== UMPS (Uridine 5'-monophosphate synthase), Bos taurus ==

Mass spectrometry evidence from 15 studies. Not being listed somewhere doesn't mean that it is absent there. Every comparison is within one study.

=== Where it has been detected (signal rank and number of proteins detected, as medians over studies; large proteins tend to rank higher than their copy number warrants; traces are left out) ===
- MDBK cells (Bos taurus with Caprine alphaherpesvirus 1) — #500 of 3100 (1 study)
- submandibular gland — #510 of 3100 (1 study)
- MDBK cells — #520 of 3100 (1 study)
- kidney — #890 of 5200 (1 study)
- testis — #850 of 4400 (1 study)
- liver — #370 of 720 (1 study)
- arcuate nucleus — #1100 of 4300 (1 study)
- corpus luteum — #800 of 1700 (1 study)
- rumen epithelium — #1100 of 3000 (1 study)
- blastocyst — #1100 of 2300 (1 study)
- peripheral blood lymphocytes — #1200 of 1900 (1 study)
- granulosa cells — #1700 of 4100 (1 study)
- anterior pituitary — #1700 of 3800 (1 study)
- myoblasts — #2000 of 4800 (1 study)

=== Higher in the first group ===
- estrous cycle day 8-12 vs day 5-7, in corpus luteum of German Fleckvieh dairy cows: 1.6× (n=8)
- blastocyst vs 8-12 cell stage, in pools of 4 in vivo-developed embryos from Holstein donor cows: 6.5× (n=4)
- heat inactivation after EV depletion vs no heat inactivation, in small extracellular vesicles isolated by ultracentrifugation from foetal bovine serum: 1.7× (n=3)